UBP8, Ubiquitin carboxyl-terminal hydrolase 8, Arabidopsis thaliana [Q9C585]

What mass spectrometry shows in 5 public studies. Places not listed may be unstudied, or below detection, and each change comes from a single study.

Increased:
• imbibed (48 h) vs after-ripened seeds, monosomal fraction — seeds of Arabidopsis thaliana accession Col-0 — 6.6x (n=3)
• nitrogen starvation vs control with nitrogen, in atg5 knockout — Arabidopsis thaliana plants — 2.4x (n=4)

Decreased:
• 72 h white light vs 0 h (etiolated) — whole seedlings of Arabidopsis thaliana Col-0 grown 3 days in the dark — 4.1x (n=3)
• 96 h white light vs 0 h (etiolated) — whole seedlings of Arabidopsis thaliana Col-0 grown 3 days in the dark — 2.8x (n=3)
• carbon starvation vs control with carbon, in atg7 knockout — Arabidopsis thaliana plants — quantified only in atg7 control (n=4)

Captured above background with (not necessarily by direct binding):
• YFP-RH3 pull-down vs untransformed control, Pst DC3000 hrcC- inoculated — anti-GFP pull-downs from leaves of adult Arabidopsis thaliana plants inoculated with Pseudomonas syringae pv. tomato DC3000 hrcC- — quantified only in RH3 hrcC- (n=3)
• YFP-RH3 pull-down vs untransformed control, Pst DC3000 (HopZ1a) inoculated — anti-GFP pull-downs from leaves of adult Arabidopsis thaliana plants inoculated with Pseudomonas syringae pv. tomato DC3000 (HopZ1a) — quantified only in RH3 HopZ1a (n=3)

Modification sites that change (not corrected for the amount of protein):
• S263 and/or S265 phosphorylation (Q9C585): phosphate vs phosphate-starved — Arabidopsis thaliana suspension cell cultures — quantified only in phosphate (n=4)